# Intracellular proteome of Roseburia intestinalis L1-82 grown on glucose [1-278 of 1394]

Roseburia intestinalis is an anaerobic, butyrate-producing Firmicute from the human colon. Here the strain L1-82 was grown anaerobically in YCFA broth with glucose as the only added carbon source. Cells were harvested in mid-exponential phase, and the intracellular protein fraction was separated on a gel and measured by label-free mass spectrometry.

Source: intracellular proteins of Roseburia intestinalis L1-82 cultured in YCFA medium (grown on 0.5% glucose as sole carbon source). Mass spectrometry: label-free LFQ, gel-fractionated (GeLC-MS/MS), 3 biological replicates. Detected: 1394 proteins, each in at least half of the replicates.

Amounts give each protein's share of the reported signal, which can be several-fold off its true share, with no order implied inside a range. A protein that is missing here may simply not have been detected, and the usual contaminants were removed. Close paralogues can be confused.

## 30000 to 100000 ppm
bcd (Acyl-CoA dehydrogenase, C-terminal domain protein); carD (Electron transfer flavoprotein small subunit); etfA (Caffeyl-CoA reductase-Etf complex subunit CarE); nifJ (Pyruvate:ferredoxin oxidoreductase); ppdK (Pyruvate, phosphate dikinase); RIL182_01792 (GGGtGRT protein).

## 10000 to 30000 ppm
crt (short-chain-enoyl-CoA hydratase); fba (Fructose-1,6-bisphosphate aldolase, class II); RIL182_01791 (NIF system FeS cluster assembly NifU N-terminal domain-containing protein); RIL182_03276 (ABC transporter, substrate-binding protein, family 5); ROSINTL182_05033 (3-hydroxyacyl-CoA dehydrogenase, C-terminal domain protein); ROSINTL182_05038 (3-hydroxyacyl-CoA dehydrogenase, NAD binding domain protein); ROSINTL182_05039 (Acetyl-CoA acetyltransferase); ROSINTL182_08432 (Pyruvate phosphate dikinase, PEP/pyruvate binding domain protein); rplB (Large ribosomal subunit protein uL2); rpoB (DNA-directed RNA polymerase subunit beta).
rpoC (DNA-directed RNA polymerase subunit beta'); rps1 (30S ribosomal protein S1); rpsH (Small ribosomal subunit protein uS8).

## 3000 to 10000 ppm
ackA (Acetate kinase); argG (Argininosuccinate synthase); aspS (Aspartate--tRNA ligase); atpA (ATP synthase subunit alpha); atpD (ATP synthase subunit beta); clpP (ATP-dependent Clp protease proteolytic subunit); fhs (Formate--tetrahydrofolate ligase); gdh (Glutamate dehydrogenase); glnA (Glutamate--ammonia ligase, catalytic domain protein); glnS (Glutamine--tRNA ligase); gmd (GDP-mannose 4,6-dehydratase); guaB (Inosine-5'-monophosphate dehydrogenase); hflK (Modulator of FtsH protease HflK); ilvC (Ketol-acid reductoisomerase (NADP(+))); lysS (Lysine--tRNA ligase); mglB_1 (D-galactose/methyl-galactoside binding periplasmic protein MglB).
pdxS (Pyridoxal 5'-phosphate synthase subunit PdxS); phnD (Phosphate/phosphite/phosphonate ABC transporter, periplasmic binding protein); pnp (Polyribonucleotide nucleotidyltransferase); pta (Phosphate acetyltransferase); rbr3A (Reverse rubrerythrin-1); RIL182_00217 (ABC transporter, substrate-binding protein, family 3); RIL182_01851 (Fibronectin type III domain protein); RIL182_02104 (Conserved carboxylase domain protein); ROSINTL182_06825 (DUF2961 domain-containing protein); ROSINTL182_07121 (Butyryl-CoA:acetate CoA-transferase); ROSINTL182_07738 (Putative chaperonin GroL); ROSINTL182_07739 (60 kDa chaperonin); ROSINTL182_07887 (Bacterial pre-peptidase domain protein); ROSINTL182_07990 (Carboxyl transferase domain protein); rplC (Large ribosomal subunit protein uL3); rplL (Large ribosomal subunit protein bL12).
rplM (Large ribosomal subunit protein uL13); rpoA (DNA-directed RNA polymerase subunit alpha); rpsE (Small ribosomal subunit protein uS5); rpsI (Small ribosomal subunit protein uS9); rpsO (Small ribosomal subunit protein uS15); tpiA (Triosephosphate isomerase); tuf (Elongation factor Tu); xynB_2 (Beta-xylosidase); yknX_2 (Efflux system component YknX).

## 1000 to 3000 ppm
accD (Multifunctional fusion protein); argS (Arginine--tRNA ligase); asnS (Asparagine--tRNA ligase); carB (Carbamoyl phosphate synthase large chain); cdaR_1 (Carbohydrate diacid regulator); cheR (protein-glutamate O-methyltransferase); cwlC (N-acetylmuramoyl-L-alanine amidase); dppC (ABC transporter, permease protein); dxs_1 (1-deoxy-D-xylulose-5-phosphate synthase); estB_3 (Beta-lactamase).
gap (Glyceraldehyde-3-phosphate dehydrogenase); glyS (Glycine--tRNA ligase); gpr_2 (L-glyceraldehyde 3-phosphate reductase); hprK (HPr kinase/phosphorylase); ilvG_1 (Acetolactate synthase isozyme 2 large subunit); kdgK_1 (2-dehydro-3-deoxygluconokinase); khpB (RNA-binding protein KhpB); leuS (Leucine--tRNA ligase); lyc (Autolytic lysozyme); mccB (Cys/Met metabolism PLP-dependent enzyme).
mcpC_3 (Methyl-accepting chemotaxis protein McpC); mngB_2 (Glycosyl hydrolase family 38 N-terminal domain protein); murG (UDP-N-acetylglucosamine--N-acetylmuramyl-(pentapeptide) pyrophosphoryl-undecaprenol N-acetylglucosamine transferase); oppD_2 (ABC transporter, ATP-binding protein); oppF_2 (ABC transporter, ATP-binding protein); pepF (Oligopeptidase F); pflB (Formate acetyltransferase); pgi (Glucose-6-phosphate isomerase); purA (Adenylosuccinate synthetase); purB (Adenylosuccinate lyase).
pyrB (Aspartate carbamoyltransferase); pyrH (Uridylate kinase); rfbF (Glucose-1-phosphate cytidylyltransferase); RIL182_00781 (Polysaccharide pyruvyl transferase domain-containing protein); RIL182_01688 (Bacterial group 2 Ig-like protein); RIL182_03085 (UPF0210 protein RIL182_03085); RIL182_03480 (Uncharacterized protein); RIL182_03501 (Calcium-transporting ATPase 1); rnfC (Ion-translocating oxidoreductase complex subunit C); rnjA (Ribonuclease J).
ROSINTL182_05102 (M18 family aminopeptidase); ROSINTL182_06422 (Methyl-accepting chemotaxis protein signaling domain protein); ROSINTL182_06541 (Fibronectin type III domain protein); ROSINTL182_06606 (Metallo-beta-lactamase domain protein); ROSINTL182_07733 (4Fe-4S binding domain protein); ROSINTL182_08085 (Aminotransferase, class V); ROSINTL182_08964 (Elongation factor G); ROSINTL182_08992 (ABC transporter, ATP-binding protein); ROSINTL182_09303 (Isocitrate dehydrogenase [NADP]); rplA (Large ribosomal subunit protein uL1).
rplE (Large ribosomal subunit protein uL5); rplR (Large ribosomal subunit protein uL18); rplT (Large ribosomal subunit protein bL20); rplU (Large ribosomal subunit protein bL21); rpsB (Small ribosomal subunit protein uS2); rpsD (Small ribosomal subunit protein uS4); rpsG (Small ribosomal subunit protein uS7); rpsM (Small ribosomal subunit protein uS13); rpsS (Small ribosomal subunit protein uS19); secA (Protein translocase subunit SecA).
serS (Serine--tRNA ligase); tap_2 (Methyl-accepting chemotaxis protein IV); tar_2 (Methyl-accepting chemotaxis protein II); tcyC (ABC transporter, ATP-binding protein); thrS (Threonine--tRNA ligase); tktA (Transketolase 1); tsf (Elongation factor Ts); valS (Valine--tRNA ligase); xyl3A_2 (Glycosyl hydrolase family 3 C-terminal domain protein); yvhJ (Cell envelope-like function transcriptional attenuator common domain protein).

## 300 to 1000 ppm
adh (GroES-like protein); agaSK_1 (Alpha-galactosidase); argC (N-acetyl-gamma-glutamyl-phosphate reductase); argF (Ornithine carbamoyltransferase); asd (Aspartate-semialdehyde dehydrogenase); atpG (ATP synthase gamma chain); atpH (ATP synthase subunit delta); blaI (Penicillinase repressor); cbiK (Cobalt chelatase (CbiK)); clpC (ATP-dependent Clp protease ATP-binding subunit ClpC); cmk_1 (Cytidylate kinase); colD (DegT/DnrJ/EryC1/StrS aminotransferase family protein); cvfB (Conserved virulence factor B); dnaK (Chaperone protein DnaK); dnaN (Beta sliding clamp); dppE (ABC transporter, substrate-binding protein, family 5); epsJ_2 (Glycosyltransferase EpsJ); fabF (3-oxoacyl-[acyl-carrier-protein] synthase 2); fabG (3-oxoacyl-[acyl-carrier-protein] reductase); fabHA (Beta-ketoacyl-[acyl-carrier-protein] synthase III); fliN (Flagellar motor switch protein FliN); glgA (starch synthase); glgB (1,4-alpha-glucan branching enzyme GlgB); glgC (Glucose-1-phosphate adenylyltransferase); glgD (Glucose-1-phosphate adenylyltransferase); glgP (Alpha-1,4 glucan phosphorylase); gltX (Glutamate--tRNA ligase); gno (Gluconate 5-dehydrogenase); guaA (GMP synthase [glutamine-hydrolyzing]).
gyrA (DNA gyrase subunit A); hisD (Histidinol dehydrogenase); hisS (Histidine--tRNA ligase); hup (DNA-binding protein HU); ileS (Isoleucine--tRNA ligase); ilvA (threonine ammonia-lyase); ilvB (Acetolactate synthase); ilvD (Dihydroxy-acid dehydratase); livF (ABC transporter, ATP-binding protein); lptB_1 (Lipopolysaccharide export system ATP-binding protein LptB); macB_3 (Efflux ABC transporter, permease protein); mcp4_6 (Methyl-accepting chemotaxis protein 4); mcpQ (Methyl-accepting chemotaxis protein McpQ); metF (Methylenetetrahydrofolate reductase); metG (Methionine--tRNA ligase); metQ (Methionine-binding lipoprotein MetQ); mglA_1 (Ribose/galactose/methyl galactoside import ATP-binding protein); mgl_2 (L-methionine gamma-lyase); mrcA (Penicillin-binding protein 1A); msmE (ABC transporter, solute-binding protein); nusA (Transcription termination/antitermination protein NusA); oppB_1 (ABC transporter, permease protein); pckA (Phosphoenolpyruvate carboxykinase (ATP)); pdxB (D-3-phosphoglycerate dehydrogenase); pgk (Phosphoglycerate kinase); pgl_2 (6-phosphogluconolactonase); pheT (Phenylalanine--tRNA ligase beta subunit); phnC (Phosphate-import ATP-binding protein PhnC); phoU_2 (Na/Pi-cotransporter II-like protein).
ppk (Polyphosphate kinase); proA (Gamma-glutamyl phosphate reductase); proC (Pyrroline-5-carboxylate reductase); proS (Proline--tRNA ligase); pseB (UDP-N-acetylglucosamine 4,6-dehydratase); ptsP (Phosphoenolpyruvate-protein phosphotransferase); purH (AICARFT/IMPCHase bienzyme); pyk (Pyruvate kinase); pyrG (CTP synthase (glutamine hydrolyzing)); pyrK (Dihydroorotate dehydrogenase B (NAD(+)), electron transfer subunit); rfbA (Glucose-1-phosphate thymidylyltransferase); rfbG (CDP-glucose 4,6-dehydratase); RIL182_00201 (Fibronectin type III domain protein); RIL182_00754 (Chain length determinant protein); RIL182_00799 (Glycosyltransferase, family 8); RIL182_00807 (Glycosyltransferase); RIL182_01265 (L-fucose isomerase C-terminal domain-containing protein); RIL182_01586 (ABC transporter, solute-binding protein); RIL182_01601 (Bacterial group 2 Ig-like protein); RIL182_01722 (SH3 domain protein); RIL182_02107 (Sodium pump decarboxylase, gamma subunit); RIL182_02787 (Uncharacterized protein); RIL182_03091 (Aminopeptidase); RIL182_03157 (Fibronectin type III domain protein); RIL182_03212 (Aminotransferase/MSMEI_6121); RIL182_03298 (Cyclic nucleotide-binding domain-containing protein); RIL182_03504 (TelA-like protein); rlmI (Ribosomal RNA large subunit methyltransferase I); rnfB (Ion-translocating oxidoreductase complex subunit B).
rnfG (Ion-translocating oxidoreductase complex subunit G); rny (Ribonuclease Y); ROSINTL182_05054 (SPFH domain-containing protein); ROSINTL182_05285 (Phosphoenolpyruvate-dependent sugar phosphotransferase system, EIIA 2); ROSINTL182_05329 (Uncharacterized protein); ROSINTL182_05747 (UDP-glucose 6-dehydrogenase); ROSINTL182_05792 (ABC transporter, ATP-binding protein); ROSINTL182_05957 (RNA-binding protein, YhbY family); ROSINTL182_06200 (Alpha amylase, catalytic domain protein); ROSINTL182_06253 (Repeat protein); ROSINTL182_06374 (Anticodon-binding domain protein); ROSINTL182_06543 (NAD dependent epimerase/dehydratase family protein); ROSINTL182_06738 (Anticodon binding domain protein); ROSINTL182_06860 (ABC transporter, ATP-binding protein); ROSINTL182_06900 (Peptidase M16 inactive domain protein); ROSINTL182_07075 (Methyl-accepting chemotaxis protein signaling domain protein); ROSINTL182_07250 (N-acetyl sugar amidotransferase); ROSINTL182_07369 (Chemotaxis protein CheA); ROSINTL182_07386 (Transporter, MotA/TolQ/ExbB proton channel family protein); ROSINTL182_07648 (Membrane protein insertase, YidC/Oxa1 family); ROSINTL182_07653 (AB hydrolase-1 domain-containing protein); ROSINTL182_07978 (Leucine Rich Repeat protein); ROSINTL182_08040 (Phosphoribosylformylglycinamidine synthase); ROSINTL182_08081 (M18 family aminopeptidase); ROSINTL182_08133 (valine--tRNA ligase); ROSINTL182_08230 (Aldehyde oxidase and xanthine dehydrogenase, molybdopterin binding domain protein); ROSINTL182_08831 (Polymer-forming cytoskeletal); ROSINTL182_08874 (Pyridine nucleotide-disulfide oxidoreductase); ROSINTL182_08883 (ABC transporter, solute-binding protein).
ROSINTL182_08988 (DNA topoisomerase (ATP-hydrolyzing)); ROSINTL182_08991 (TOBE domain protein); ROSINTL182_09022 (M42 glutamyl aminopeptidase); ROSINTL182_09050 (ABC transporter, substrate-binding protein, family 5); ROSINTL182_09418 (Folate transporter FolT); rplK (Large ribosomal subunit protein uL11); rplO (Large ribosomal subunit protein uL15); rplP (Large ribosomal subunit protein uL16); rplV (Large ribosomal subunit protein uL22); rpoZ (DNA-directed RNA polymerase subunit omega); rpsA_2 (30S ribosomal protein S1); rpsC (Small ribosomal subunit protein uS3); rpsF (Small ribosomal subunit protein bS6); rpsK (Small ribosomal subunit protein uS11); rpsR (Small ribosomal subunit protein bS18); secD (Multifunctional fusion protein); secE (Preprotein translocase, SecE subunit); ssb_2 (Single-stranded DNA-binding protein); tarL (CDP-glycerol:poly(Glycerophosphate) glycerophosphotransferase); thiI (Probable tRNA sulfurtransferase); thyX (Thymidylate synthase ThyX); tig (Trigger factor); tig_2 (peptidylprolyl isomerase); topA (DNA topoisomerase 1); ubiG_1 (Methyltransferase domain protein); uxaC (Uronate isomerase); xylA_3 (non-reducing end alpha-L-arabinofuranosidase); yceC (Bacterial stress protein); ydhD (Glycosyl hydrolase, family 18).
yecS (ABC transporter, permease protein); yerB (Lipoprotein YerB); yhaM (3'-5' exoribonuclease YhaM).

Pyruvate, phosphate dikinase, which interconverts pyruvate and phosphoenolpyruvate, and pyruvate:ferredoxin oxidoreductase, which converts pyruvate to acetyl-CoA in anaerobic fermentation, lead the list. Much of the upper list is the butyrate pathway: acetyl-CoA acetyltransferase, 3-hydroxyacyl-CoA dehydrogenase, crotonase (crt), butyryl-CoA dehydrogenase with its electron-transfer flavoprotein partners, and butyryl-CoA:acetate CoA-transferase. Ribosomal proteins, RNA polymerase subunits and elongation factor Tu are also among the most abundant.